## TG 18:2_30:3

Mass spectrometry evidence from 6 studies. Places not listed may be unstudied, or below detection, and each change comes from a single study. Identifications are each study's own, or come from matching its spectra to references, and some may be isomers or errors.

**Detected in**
• blood plasma (Homo sapiens); 3 studies
• liver (Mus musculus); 1 study
• white adipose tissue (Myotis lucifugus); 1 study

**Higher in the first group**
• TLR4 ligand (48 h) vs no ligand, both preloaded with acetylated LDL, in bone marrow-derived macrophages from male C57BL/6J mice: quantified only in TLR4 + AcLDL (n=4)

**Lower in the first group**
• chronic 10% CCl4 vs olive oil control, in liver of adult male mice: 4.9-fold (n=6)